Danio rerio trpt1 tRNA 2'-phosphotransferase 1

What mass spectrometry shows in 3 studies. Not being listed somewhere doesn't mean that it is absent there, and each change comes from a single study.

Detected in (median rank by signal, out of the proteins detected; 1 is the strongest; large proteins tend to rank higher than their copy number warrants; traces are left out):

* ventricle | no. 2600 of 5000 (1 study)
* atrium | no. 3000 of 5300 (1 study)
* sperm | no. 3200 of 4700 (1 study)

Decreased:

* zebrafish PAC2 embryonic cell line cultured cells | day 14 (stationary phase) vs day 8 (exponential phase) | 1.6× (n=4)
* zebrafish PAC2 embryonic cell line cultured cells | day 18 (early stationary phase) vs day 7 (mid-exponential phase) | 2.3× (n=3)